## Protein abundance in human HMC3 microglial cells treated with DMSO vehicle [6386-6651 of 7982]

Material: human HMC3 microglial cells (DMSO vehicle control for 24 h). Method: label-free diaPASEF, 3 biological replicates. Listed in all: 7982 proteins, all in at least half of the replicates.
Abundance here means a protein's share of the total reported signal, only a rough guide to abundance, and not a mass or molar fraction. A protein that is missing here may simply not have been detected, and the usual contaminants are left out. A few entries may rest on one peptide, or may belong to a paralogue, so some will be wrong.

| rank | gene name | protein id | protein | amount (ppm) | found in |
| --- | --- | --- | --- | --- | --- |
| 6386 | RABEPK | Q7Z6M1 | Rab9 effector protein with kelch motifs | 8.6 | 3/3 |
| 6387 | PUSL1 | Q8N0Z8 | tRNA pseudouridine synthase-like 1 | 8.6 | 3/3 |
| 6388 | ORC6 | Q9Y5N6 | Origin recognition complex subunit 6 | 8.6 | 3/3 |
| 6389 | TRAFD1 | O14545 | TRAF-type zinc finger domain-containing protein 1 | 8.6 | 3/3 |
| 6390 | NFKB1 | P19838 | Nuclear factor NF-kappa-B p105 subunit | 8.6 | 3/3 |
| 6391 | RNF26 | Q9BY78 | E3 ubiquitin-protein ligase RNF26 | 8.6 | 3/3 |
| 6392 | POLR3C | Q9BUI4 | DNA-directed RNA polymerase III subunit RPC3 | 8.6 | 3/3 |
| 6393 | FICD | Q9BVA6 | Protein adenylyltransferase FICD | 8.6 | 3/3 |
| 6394 | BMPR2 | Q13873 | Bone morphogenetic protein receptor type-2 | 8.6 | 3/3 |
| 6395 | UBXN8 | O00124 | UBX domain-containing protein 8 | 8.6 | 3/3 |
| 6396 | PPP2R3C | Q969Q6 | Serine/threonine-protein phosphatase 2A regulatory subunit B'' subunit gamma | 8.5 | 3/3 |
| 6397 | ASPHD1 | Q5U4P2 | Aspartate beta-hydroxylase domain-containing protein 1 | 8.5 | 3/3 |
| 6398 | STRIP2 | Q9ULQ0 | Striatin-interacting protein 2 | 8.5 | 3/3 |
| 6399 | ATP1A2 | P50993 | Sodium/potassium-transporting ATPase subunit alpha-2 | 8.5 | 3/3 |
| 6400 | ZNF444 | Q8N0Y2 | Zinc finger protein 444 | 8.5 | 3/3 |
| 6401 | CTDP1 | Q9Y5B0 | RNA polymerase II subunit A C-terminal domain phosphatase | 8.5 | 3/3 |
| 6402 | TSPYL2 | Q9H2G4 | Testis-specific Y-encoded-like protein 2 | 8.5 | 3/3 |
| 6403 | ITGB8 | P26012 | Integrin beta-8 | 8.5 | 3/3 |
| 6404 | COPRS | Q9NQ92 | Coordinator of PRMT5 and differentiation stimulator | 8.5 | 3/3 |
| 6405 | KIF4B | Q2VIQ3 | Chromosome-associated kinesin KIF4B | 8.5 | 3/3 |
| 6406 | DNAJC21 | Q5F1R6 | DnaJ homolog subfamily C member 21 | 8.5 | 3/3 |
| 6407 | TVP23B | Q9NYZ1 | Golgi apparatus membrane protein TVP23 homolog B | 8.5 | 3/3 |
| 6408 | BCL2L2 | Q92843 | Bcl-2-like protein 2 | 8.5 | 3/3 |
| 6409 | CCNL2 | Q96S94 | Cyclin-L2 | 8.5 | 3/3 |
| 6410 | FBLN1 | P23142 | Fibulin-1 | 8.5 | 3/3 |
| 6411 | IPO11 | Q9UI26 | Importin-11 | 8.5 | 3/3 |
| 6412 | GEMIN8 | Q9NWZ8 | Gem-associated protein 8 | 8.5 | 3/3 |
| 6413 | RRAGA | Q7L523 | Ras-related GTP-binding protein A | 8.5 | 3/3 |
| 6414 | EEFSEC | P57772 | Selenocysteine-specific elongation factor | 8.5 | 3/3 |
| 6415 | COMMD5 | Q9GZQ3 | COMM domain-containing protein 5 | 8.5 | 3/3 |
| 6416 | ACTR6 | Q9GZN1 | Actin-related protein 6 | 8.5 | 3/3 |
| 6417 | ETS1 | P14921 | Protein C-ets-1 | 8.5 | 3/3 |
| 6418 | ZWILCH | Q9H900 | Protein zwilch homolog | 8.5 | 3/3 |
| 6419 | LRIG2 | O94898 | Leucine-rich repeats and immunoglobulin-like domains protein 2 | 8.4 | 3/3 |
| 6420 | KIAA1549 | Q9HCM3 | UPF0606 protein KIAA1549 | 8.4 | 3/3 |
| 6421 | RELCH | Q9P260 | RAB11-binding protein RELCH | 8.4 | 3/3 |
| 6422 | ANAPC2 | Q9UJX6 | Anaphase-promoting complex subunit 2 | 8.4 | 3/3 |
| 6423 | KCTD4 | Q8WVF5 | BTB/POZ domain-containing protein KCTD4 | 8.4 | 3/3 |
| 6424 | PIGX | Q8TBF5 | GPI alpha-1,4-mannosyltransferase I, stabilizing subunit | 8.4 | 3/3 |
| 6425 | COL2A1 | P02458 | Collagen alpha-1(II) chain | 8.4 | 3/3 |
| 6426 | TRBV10-1/TRBV10-3 | A0A0K0K1A3 | T cell receptor beta variable 10-1 | 8.4 | 3/3 |
| 6427 | BCAR3 | O75815 | Breast cancer anti-estrogen resistance protein 3 | 8.4 | 3/3 |
| 6428 | MYBL2 | P10244 | Myb-related protein B | 8.4 | 3/3 |
| 6429 | PRELID3B | Q9Y3B1 | PRELI domain containing protein 3B | 8.4 | 3/3 |
| 6430 | BRCA2 | P51587 | Breast cancer type 2 susceptibility protein | 8.4 | 3/3 |
| 6431 | SNTB1 | Q13884 | Beta-1-syntrophin | 8.4 | 3/3 |
| 6432 | TRIM21 | P19474 | E3 ubiquitin-protein ligase TRIM21 | 8.4 | 3/3 |
| 6433 | PRXL2B | Q8TBF2 | Prostamide/prostaglandin F synthase | 8.4 | 3/3 |
| 6434 | SLC9A1 | P19634 | Sodium/hydrogen exchanger 1 | 8.4 | 3/3 |
| 6435 | TASP1 | Q9H6P5 | Threonine aspartase 1 | 8.4 | 3/3 |
| 6436 | NAAA | Q02083 | N-acylethanolamine-hydrolyzing acid amidase | 8.4 | 3/3 |
| 6437 | UBLCP1 | Q8WVY7 | Ubiquitin-like domain-containing CTD phosphatase 1 | 8.4 | 3/3 |
| 6438 | ICAM5 | Q9UMF0 | Intercellular adhesion molecule 5 | 8.3 | 3/3 |
| 6439 | VANGL2 | Q9ULK5 | Vang-like protein 2 | 8.3 | 3/3 |
| 6440 | CCDC186 | Q7Z3E2 | Coiled-coil domain-containing protein 186 | 8.3 | 3/3 |
| 6441 | GABARAPL1 | Q9H0R8 | Gamma-aminobutyric acid receptor-associated protein-like 1 | 8.3 | 3/3 |
| 6442 | MSRA | Q9UJ68 | Mitochondrial peptide methionine sulfoxide reductase | 8.3 | 3/3 |
| 6443 | LIPA | P38571 | Lysosomal acid lipase/cholesteryl ester hydrolase | 8.3 | 3/3 |
| 6444 | ANAPC10 | Q9UM13 | Anaphase-promoting complex subunit 10 | 8.3 | 3/3 |
| 6445 | COA5 | Q86WW8 | Cytochrome c oxidase assembly factor 5 | 8.3 | 3/3 |
| 6446 | MTF2 | Q9Y483 | Metal-response element-binding transcription factor 2 | 8.3 | 3/3 |
| 6447 | FAM210B | Q96KR6 | Protein FAM210B, mitochondrial | 8.3 | 3/3 |
| 6448 | DCP1B | Q8IZD4 | mRNA-decapping enzyme 1B | 8.3 | 3/3 |
| 6449 | PCGF5 | Q86SE9 | Polycomb group RING finger protein 5 | 8.3 | 3/3 |
| 6450 | KLF12 | Q9Y4X4 | Krueppel-like factor 12 | 8.3 | 3/3 |
| 6451 | RILPL1 | Q5EBL4 | RILP-like protein 1 | 8.3 | 3/3 |
| 6452 | CCDC77 | Q9BR77 | Coiled-coil domain-containing protein 77 | 8.3 | 3/3 |
| 6453 | TXNDC16 | Q9P2K2 | Thioredoxin domain-containing protein 16 | 8.3 | 3/3 |
| 6454 | SAP30L | Q9HAJ7 | Histone deacetylase complex subunit SAP30L | 8.2 | 3/3 |
| 6455 | RLIM | Q9NVW2 | E3 ubiquitin-protein ligase RLIM | 8.2 | 3/3 |
| 6456 | NDRG2 | Q9UN36 | Protein NDRG2 | 8.2 | 3/3 |
| 6457 | MEIS3P2/MEIS1 | A8K0S8 | Putative homeobox protein Meis3-like 2 | 8.2 | 3/3 |
| 6458 | SH3PXD2B | A1X283 | SH3 and PX domain-containing protein 2B | 8.2 | 3/3 |
| 6459 | TMEM248 | Q9NWD8 | Transmembrane protein 248 | 8.2 | 3/3 |
| 6460 | CFAP298 | P57076 | Cilia- and flagella-associated protein 298 | 8.2 | 3/3 |
| 6461 | IFT81 | Q8WYA0 | Intraflagellar transport protein 81 homolog | 8.2 | 3/3 |
| 6462 | PIGN | O95427 | GPI ethanolamine phosphate transferase 1 | 8.2 | 3/3 |
| 6463 | TGFBRAP1 | Q8WUH2 | Transforming growth factor-beta receptor-associated protein 1 | 8.2 | 3/3 |
| 6464 | TKFC | Q3LXA3 | Triokinase/FMN cyclase | 8.2 | 3/3 |
| 6465 | FEM1B | Q9UK73 | Protein fem-1 homolog B | 8.2 | 3/3 |
| 6466 | ST3GAL4 | Q11206 | CMP-N-acetylneuraminate-beta-galactosamide-alpha-2,3-sialyltransferase 4 | 8.2 | 3/3 |
| 6467 | CASP2 | P42575 | Caspase-2 | 8.2 | 3/3 |
| 6468 | WDR13 | Q9H1Z4 | WD repeat-containing protein 13 | 8.2 | 3/3 |
| 6469 | TPBG | Q13641 | Trophoblast glycoprotein | 8.2 | 3/3 |
| 6470 | SEMA4F | O95754 | Semaphorin-4F | 8.1 | 3/3 |
| 6471 | ACBD6 | Q9BR61 | Acyl-CoA-binding domain-containing protein 6 | 8.1 | 3/3 |
| 6472 | RSAD2 | Q8WXG1 | S-adenosylmethionine-dependent nucleotide dehydratase RSAD2 | 8.1 | 2/3 |
| 6473 | NAIF1 | Q69YI7 | Nuclear apoptosis-inducing factor 1 | 8.1 | 3/3 |
| 6474 | GPR108 | Q9NPR9 | Protein GPR108 | 8.1 | 3/3 |
| 6475 | XXYLT1 | Q8NBI6 | Xyloside xylosyltransferase 1 | 8.1 | 3/3 |
| 6476 | USP32 | Q8NFA0 | Ubiquitin carboxyl-terminal hydrolase 32 | 8.1 | 3/3 |
| 6477 | TSR3 | Q9UJK0 | 18S rRNA aminocarboxypropyltransferase | 8.1 | 3/3 |
| 6478 | RWDD4 | Q6NW29 | RWD domain-containing protein 4 | 8.1 | 3/3 |
| 6479 | DCAF6 | Q58WW2 | DDB1- and CUL4-associated factor 6 | 8.1 | 3/3 |
| 6480 | STARD3 | Q14849 | StAR-related lipid transfer protein 3 | 8 | 3/3 |
| 6481 | ARL10 | Q8N8L6 | ADP-ribosylation factor-like protein 10 | 8 | 3/3 |
| 6482 | ATP2A3 | Q93084 | Sarcoplasmic/endoplasmic reticulum calcium ATPase 3 | 8 | 3/3 |
| 6483 | DHRSX | Q8N5I4 | Polyprenol dehydrogenase | 8 | 3/3 |
| 6484 | PNMA1 | Q8ND90 | Paraneoplastic antigen Ma1 | 8 | 3/3 |
| 6485 | MDGA1 | Q8NFP4 | MAM domain-containing glycosylphosphatidylinositol anchor protein 1 | 8 | 3/3 |
| 6486 | COG1 | Q8WTW3 | Conserved oligomeric Golgi complex subunit 1 | 8 | 3/3 |
| 6487 | SEL1L3 | Q68CR1 | Protein sel-1 homolog 3 | 8 | 3/3 |
| 6488 | COG2 | Q14746 | Conserved oligomeric Golgi complex subunit 2 | 8 | 3/3 |
| 6489 | BCAS3 | Q9H6U6 | BCAS3 microtubule associated cell migration factor | 8 | 3/3 |
| 6490 | PCGF1 | Q9BSM1 | Polycomb group RING finger protein 1 | 8 | 3/3 |
| 6491 | MAP2K7 | O14733 | Dual specificity mitogen-activated protein kinase kinase 7 | 8 | 3/3 |
| 6492 | STK26/STK24 | Q9P289 | Serine/threonine-protein kinase 26 | 8 | 3/3 |
| 6493 | C1orf52 | Q8N6N3 | UPF0690 protein C1orf52 | 8 | 3/3 |
| 6494 | E2F6 | O75461 | Transcription factor E2F6 | 8 | 3/3 |
| 6495 | ZSWIM8 | A7E2V4 | Zinc finger SWIM domain-containing protein 8 | 8 | 3/3 |
| 6496 | LRP4 | O75096 | Low-density lipoprotein receptor-related protein 4 | 8 | 3/3 |
| 6497 | SIMC1 | Q8NDZ2 | SUMO-interacting motif-containing protein 1 | 8 | 3/3 |
| 6498 | EBAG9 | O00559 | Receptor-binding cancer antigen expressed on SiSo cells | 8 | 3/3 |
| 6499 | ORAI1 | Q96D31 | Calcium release-activated calcium channel protein 1 | 8 | 3/3 |
| 6500 | DNER | Q8NFT8 | Delta and Notch-like epidermal growth factor-related receptor | 8 | 3/3 |
| 6501 | LIMK2 | P53671 | LIM domain kinase 2 | 8 | 3/3 |
| 6502 | FANCE | Q9HB96 | Fanconi anemia group E protein | 8 | 3/3 |
| 6503 | UEVLD | Q8IX04 | Ubiquitin-conjugating enzyme E2 variant 3 | 7.9 | 3/3 |
| 6504 | C1orf21 | Q9H246 | Uncharacterized protein C1orf21 | 7.9 | 3/3 |
| 6505 | POLR2M | P0CAP2 | DNA-directed RNA polymerase II subunit GRINL1A | 7.9 | 3/3 |
| 6506 | COL4A5 | P29400 | Collagen alpha-5(IV) chain | 7.9 | 3/3 |
| 6507 | ACVR1 | Q04771 | Activin receptor type-1 | 7.9 | 3/3 |
| 6508 | SLC41A3 | Q96GZ6 | Solute carrier family 41 member 3 | 7.9 | 3/3 |
| 6509 | EDEM1 | Q92611 | ER degradation-enhancing alpha-mannosidase-like protein 1 | 7.9 | 3/3 |
| 6510 | SAV1 | Q9H4B6 | Protein salvador homolog 1 | 7.9 | 3/3 |
| 6511 | PAQR7 | Q86WK9 | Membrane progestin receptor alpha | 7.9 | 3/3 |
| 6512 | REEP2 | Q9BRK0 | Receptor expression-enhancing protein 2 | 7.9 | 3/3 |
| 6513 | EPHA5/EPHB4 | P54756 | Ephrin type-A receptor 5 | 7.9 | 3/3 |
| 6514 | FSD1 | Q9BTV5 | Fibronectin type III and SPRY domain-containing protein 1 | 7.9 | 3/3 |
| 6515 | GORAB | Q5T7V8 | RAB6-interacting golgin | 7.9 | 3/3 |
| 6516 | TICRR | Q7Z2Z1 | Treslin | 7.9 | 3/3 |
| 6517 | VARS2 | Q5ST30 | Valine--tRNA ligase, mitochondrial | 7.9 | 3/3 |
| 6518 | KLF10 | Q13118 | Krueppel-like factor 10 | 7.9 | 3/3 |
| 6519 | SLC25A25 | Q6KCM7 | Mitochondrial adenyl nucleotide antiporter SLC25A25 | 7.9 | 3/3 |
| 6520 | ZNF142 | P52746 | Zinc finger protein 142 | 7.9 | 3/3 |
| 6521 | DGCR2 | P98153 | Integral membrane protein DGCR2/IDD | 7.8 | 3/3 |
| 6522 | SP4 | Q02446 | Transcription factor Sp4 | 7.8 | 3/3 |
| 6523 | DVL1/DVL2/DVL3 | O14640 | Segment polarity protein dishevelled homolog DVL-1 | 7.8 | 3/3 |
| 6524 | LZTS2 | Q9BRK4 | Leucine zipper putative tumor suppressor 2 | 7.8 | 3/3 |
| 6525 | NUDT12 | Q9BQG2 | NAD-capped RNA hydrolase NUDT12 | 7.8 | 3/3 |
| 6526 | TXNDC11 | Q6PKC3 | Thioredoxin domain-containing protein 11 | 7.8 | 3/3 |
| 6527 | THNSL1 | Q8IYQ7 | Threonine synthase-like 1 | 7.8 | 3/3 |
| 6528 | ATP11A | P98196 | Phospholipid-transporting ATPase IH | 7.8 | 3/3 |
| 6529 | ATXN1 | P54253 | Ataxin-1 | 7.8 | 3/3 |
| 6530 | POMGNT2 | Q8NAT1 | Protein O-linked-mannose beta-1,4-N-acetylglucosaminyltransferase 2 | 7.8 | 3/3 |
| 6531 | TMEM106A | Q96A25 | Transmembrane protein 106A | 7.8 | 3/3 |
| 6532 | TUSC2 | O75896 | Tumor suppressor candidate 2 | 7.8 | 3/3 |
| 6533 | FGD4 | Q96M96 | FYVE, RhoGEF and PH domain-containing protein 4 | 7.8 | 3/3 |
| 6534 | DGAT1 | O75907 | Diacylglycerol O-acyltransferase 1 | 7.8 | 3/3 |
| 6535 | FGFRL1 | Q8N441 | Fibroblast growth factor receptor-like 1 | 7.8 | 3/3 |
| 6536 | PLSCR1 | O15162 | Phospholipid scramblase 1 | 7.8 | 3/3 |
| 6537 | SBNO1 | A3KN83 | Protein strawberry notch homolog 1 | 7.8 | 3/3 |
| 6538 | FAM89A | Q96GI7 | Protein FAM89A | 7.8 | 3/3 |
| 6539 | SCAND1 | P57086 | SCAN domain-containing protein 1 | 7.8 | 3/3 |
| 6540 | TYK2 | P29597 | Non-receptor tyrosine-protein kinase TYK2 | 7.8 | 3/3 |
| 6541 | IFI35 | P80217 | Interferon-induced 35 kDa protein | 7.8 | 3/3 |
| 6542 | ARHGAP12 | Q8IWW6 | Rho GTPase-activating protein 12 | 7.8 | 3/3 |
| 6543 | FNBP1 | Q96RU3 | Formin-binding protein 1 | 7.8 | 3/3 |
| 6544 | CHUK | O15111 | Inhibitor of nuclear factor kappa-B kinase subunit alpha | 7.8 | 3/3 |
| 6545 | SNUPN | O95149 | Snurportin-1 | 7.8 | 3/3 |
| 6546 | MARCHF6 | O60337 | E3 ubiquitin-protein ligase MARCHF6 | 7.7 | 3/3 |
| 6547 | GMEB2 | Q9UKD1 | Glucocorticoid modulatory element-binding protein 2 | 7.7 | 3/3 |
| 6548 | GIT2 | Q14161 | ARF GTPase-activating protein GIT2 | 7.7 | 3/3 |
| 6549 | IKBKB | O14920 | Inhibitor of nuclear factor kappa-B kinase subunit beta | 7.7 | 3/3 |
| 6550 | LYPLAL1 | Q5VWZ2 | Lysophospholipase-like protein 1 | 7.7 | 3/3 |
| 6551 | CAMSAP2 | Q08AD1 | Calmodulin-regulated spectrin-associated protein 2 | 7.7 | 3/3 |
| 6552 | PNPLA4 | P41247 | Patatin-like phospholipase domain-containing protein 4 | 7.7 | 3/3 |
| 6553 | BAHD1 | Q8TBE0 | Bromo adjacent homology domain-containing 1 protein | 7.7 | 3/3 |
| 6554 | APOE | P02649 | Apolipoprotein E | 7.7 | 3/3 |
| 6555 | COPZ2 | Q9P299 | Coatomer subunit zeta-2 | 7.7 | 3/3 |
| 6556 | TPRKB | Q9Y3C4 | EKC/KEOPS complex subunit TPRKB | 7.7 | 3/3 |
| 6557 | RUNDC1 | Q96C34 | RUN domain-containing protein 1 | 7.7 | 3/3 |
| 6558 | TRADD | Q15628 | Tumor necrosis factor receptor type 1-associated DEATH domain protein | 7.7 | 3/3 |
| 6559 | LRRC8B | Q6P9F7 | Volume-regulated anion channel subunit LRRC8B | 7.7 | 3/3 |
| 6560 | PTPRE | P23469 | Receptor-type tyrosine-protein phosphatase epsilon | 7.7 | 3/3 |
| 6561 | IFT46 | Q9NQC8 | Intraflagellar transport protein 46 homolog | 7.7 | 3/3 |
| 6562 | CARMIL1 | Q5VZK9 | F-actin-uncapping protein LRRC16A | 7.7 | 3/3 |
| 6563 | GET4 | Q7L5D6 | Golgi to ER traffic protein 4 homolog | 7.7 | 3/3 |
| 6564 | DHX34 | Q14147 | Probable ATP-dependent RNA helicase DHX34 | 7.6 | 3/3 |
| 6565 | MYRF | Q9Y2G1 | Myelin regulatory factor | 7.6 | 3/3 |
| 6566 | FBXO2 | Q9UK22 | F-box only protein 2 | 7.6 | 3/3 |
| 6567 | SYNC | Q9H7C4 | Syncoilin | 7.6 | 3/3 |
| 6568 | SLC25A35 | Q3KQZ1 | Solute carrier family 25 member 35 | 7.6 | 3/3 |
| 6569 | S100PBP | Q96BU1 | S100P-binding protein | 7.6 | 3/3 |
| 6570 | R3HDM1 | Q15032 | R3H domain-containing protein 1 | 7.6 | 3/3 |
| 6571 | HDDC2 | Q7Z4H3 | 5'-deoxynucleotidase HDDC2 | 7.6 | 3/3 |
| 6572 | NT5C3B | Q969T7 | 7-methylguanosine phosphate-specific 5'-nucleotidase | 7.6 | 3/3 |
| 6573 | APTX | Q7Z2E3 | Aprataxin | 7.6 | 3/3 |
| 6574 | CEP152 | O94986 | Centrosomal protein of 152 kDa | 7.6 | 3/3 |
| 6575 | THTPA | Q9BU02 | Thiamine-triphosphatase | 7.6 | 3/3 |
| 6576 | DUS3L | Q96G46 | tRNA-dihydrouridine(47) synthase [NAD(P)(+)]-like | 7.6 | 3/3 |
| 6577 | ANKRD27 | Q96NW4 | Ankyrin repeat domain-containing protein 27 | 7.6 | 3/3 |
| 6578 | TAF13 | Q15543 | Transcription initiation factor TFIID subunit 13 | 7.6 | 3/3 |
| 6579 | LRP6 | O75581 | Low-density lipoprotein receptor-related protein 6 | 7.6 | 3/3 |
| 6580 | UCKL1 | Q9NWZ5 | Uridine-cytidine kinase-like 1 | 7.6 | 3/3 |
| 6581 | TMEM67 | Q5HYA8 | Meckelin | 7.6 | 3/3 |
| 6582 | SFXN5 | Q8TD22 | Sideroflexin-5 | 7.6 | 3/3 |
| 6583 | LRRN4CL | Q8ND94 | LRRN4 C-terminal-like protein | 7.6 | 3/3 |
| 6584 | CPM | P14384 | Carboxypeptidase M | 7.6 | 3/3 |
| 6585 | HMCES | Q96FZ2 | Abasic site processing protein HMCES | 7.6 | 3/3 |
| 6586 | PPIP5K2 | O43314 | Inositol hexakisphosphate and diphosphoinositol-pentakisphosphate kinase 2 | 7.6 | 3/3 |
| 6587 | ARK2N | Q96B23 | Protein ARK2N | 7.6 | 3/3 |
| 6588 | CCDC61 | Q9Y6R9 | Centrosomal protein CCDC61 | 7.6 | 3/3 |
| 6589 | CCP110 | O43303 | Centriolar coiled-coil protein of 110 kDa | 7.6 | 3/3 |
| 6590 | ZNF131 | P52739 | Zinc finger protein 131 | 7.6 | 3/3 |
| 6591 | MPP1 | Q00013 | 55 kDa erythrocyte membrane protein | 7.6 | 3/3 |
| 6592 | RCE1 | Q9Y256 | CAAX prenyl protease 2 | 7.6 | 3/3 |
| 6593 | SMIM29 | Q86T20 | Small integral membrane protein 29 | 7.5 | 3/3 |
| 6594 | UXT | Q9UBK9 | Protein UXT | 7.5 | 3/3 |
| 6595 | SHPRH | Q149N8 | E3 ubiquitin-protein ligase SHPRH | 7.5 | 3/3 |
| 6596 | TMEM9 | Q9P0T7 | Proton-transporting V-type ATPase complex assembly regulator TMEM9 | 7.5 | 3/3 |
| 6597 | FLCN | Q8NFG4 | Folliculin | 7.5 | 3/3 |
| 6598 | ICOSLG | O75144 | ICOS ligand | 7.5 | 3/3 |
| 6599 | CCDC25 | Q86WR0 | Coiled-coil domain-containing protein 25 | 7.5 | 3/3 |
| 6600 | DISP2 | A7MBM2 | Protein dispatched homolog 2 | 7.5 | 3/3 |
| 6601 | RPIA | P49247 | Ribose-5-phosphate isomerase | 7.5 | 3/3 |
| 6602 | ELFN2 | Q5R3F8 | Protein phosphatase 1 regulatory subunit 29 | 7.5 | 3/3 |
| 6603 | HSD17B11 | Q8NBQ5 | Estradiol 17-beta-dehydrogenase 11 | 7.5 | 3/3 |
| 6604 | SEMA7A | O75326 | Semaphorin-7A | 7.5 | 3/3 |
| 6605 | CCNL1 | Q9UK58 | Cyclin-L1 | 7.5 | 3/3 |
| 6606 | CDC26 | Q8NHZ8 | Anaphase-promoting complex subunit CDC26 | 7.5 | 3/3 |
| 6607 | PDP2 | Q9P2J9 | [Pyruvate dehydrogenase [acetyl-transferring]]-phosphatase 2, mitochondrial | 7.5 | 3/3 |
| 6608 | FANCM | Q8IYD8 | Fanconi anemia group M protein | 7.5 | 3/3 |
| 6609 | AMZ2 | Q86W34 | Archaemetzincin-2 | 7.5 | 3/3 |
| 6610 | HPS6 | Q86YV9 | BLOC-2 complex member HPS6 | 7.5 | 3/3 |
| 6611 | ALG12 | Q9BV10 | Dol-P-Man:Man(7)GlcNAc(2)-PP-Dol alpha-1,6-mannosyltransferase | 7.5 | 3/3 |
| 6612 | KRTCAP2 | Q8N6L1 | Dolichyl-diphosphooligosaccharide--protein glycosyltransferase subunit KCP2 | 7.5 | 3/3 |
| 6613 | AZI2 | Q9H6S1 | 5-azacytidine-induced protein 2 | 7.5 | 3/3 |
| 6614 | ARHGAP5 | Q13017 | Rho GTPase-activating protein 5 | 7.4 | 3/3 |
| 6615 | SYNGR3 | O43761 | Synaptogyrin-3 | 7.4 | 3/3 |
| 6616 | MTMR10 | Q9NXD2 | Myotubularin-related protein 10 | 7.4 | 3/3 |
| 6617 | RALGAPB | Q86X10 | Ral GTPase-activating protein subunit beta | 7.4 | 3/3 |
| 6618 | PCDHB5 | Q9Y5E4 | Protocadherin beta-5 | 7.4 | 3/3 |
| 6619 | PJA1 | Q8NG27 | E3 ubiquitin-protein ligase Praja-1 | 7.4 | 3/3 |
| 6620 | CYB5D2 | Q8WUJ1 | Neuferricin | 7.4 | 3/3 |
| 6621 | SIRT7 | Q9NRC8 | NAD-dependent protein deacetylase sirtuin-7 | 7.4 | 3/3 |
| 6622 | ALAS1 | P13196 | 5-aminolevulinate synthase, non-specific, mitochondrial | 7.4 | 3/3 |
| 6623 | BAG1 | Q99933 | BAG family molecular chaperone regulator 1 | 7.4 | 3/3 |
| 6624 | DGLUCY | Q7Z3D6 | D-glutamate cyclase, mitochondrial | 7.4 | 3/3 |
| 6625 | ACAD11 | Q709F0 | Acyl-CoA dehydrogenase family member 11 | 7.4 | 3/3 |
| 6626 | LIG4 | P49917 | DNA ligase 4 | 7.4 | 3/3 |
| 6627 | IGFBP4 | P22692 | Insulin-like growth factor-binding protein 4 | 7.4 | 3/3 |
| 6628 | RAD17 | O75943 | Cell cycle checkpoint protein RAD17 | 7.4 | 3/3 |
| 6629 | SENP2 | Q9HC62 | Sentrin-specific protease 2 | 7.4 | 3/3 |
| 6630 | B4GALT2 | O60909 | Beta-1,4-galactosyltransferase 2 | 7.4 | 3/3 |
| 6631 | LRP8 | Q14114 | Low-density lipoprotein receptor-related protein 8 | 7.4 | 3/3 |
| 6632 | SFRP1 | Q8N474 | Secreted frizzled-related protein 1 | 7.4 | 3/3 |
| 6633 | BRAT1 | Q6PJG6 | Integrator complex assembly factor BRAT1 | 7.4 | 3/3 |
| 6634 | ZNF48 | Q96MX3 | Zinc finger protein 48 | 7.4 | 3/3 |
| 6635 | RANGRF | Q9HD47 | Ran guanine nucleotide release factor | 7.3 | 3/3 |
| 6636 | UCK1 | Q9HA47 | Uridine-cytidine kinase 1 | 7.3 | 3/3 |
| 6637 | OTULINL | Q9NUU6 | Inactive ubiquitin thioesterase OTULINL | 7.3 | 3/3 |
| 6638 | ANKRD34B | A5PLL1 | Ankyrin repeat domain-containing protein 34B | 7.3 | 3/3 |
| 6639 | DAPK1 | P53355 | Death-associated protein kinase 1 | 7.3 | 3/3 |
| 6640 | C2CD2 | Q9Y426 | C2 domain-containing protein 2 | 7.3 | 3/3 |
| 6641 | ARHGAP29 | Q52LW3 | Rho GTPase-activating protein 29 | 7.3 | 3/3 |
| 6642 | ARL13B | Q3SXY8 | ADP-ribosylation factor-like protein 13B | 7.3 | 3/3 |
| 6643 | GPANK1 | O95872 | G patch domain and ankyrin repeat-containing protein 1 | 7.3 | 3/3 |
| 6644 | CDC7 | O00311 | Cell division cycle 7-related protein kinase | 7.3 | 3/3 |
| 6645 | NOPCHAP1 | Q8N5I9 | NOP protein chaperone 1 | 7.3 | 3/3 |
| 6646 | TNFAIP1 | Q13829 | BTB/POZ domain-containing adapter for CUL3-mediated RhoA degradation protein 2 | 7.3 | 3/3 |
| 6647 | SNRNP35 | Q16560 | U11/U12 small nuclear ribonucleoprotein 35 kDa protein | 7.3 | 3/3 |
| 6648 | DCP2 | Q8IU60 | m7GpppN-mRNA hydrolase | 7.3 | 3/3 |
| 6649 | OXNAD1 | Q96HP4 | Oxidoreductase NAD-binding domain-containing protein 1 | 7.3 | 3/3 |
| 6650 | PTPRD/PTPRS | P23468 | Receptor-type tyrosine-protein phosphatase delta | 7.3 | 3/3 |
| 6651 | GGNBP2 | Q9H3C7 | Gametogenetin-binding protein 2 | 7.3 | 3/3 |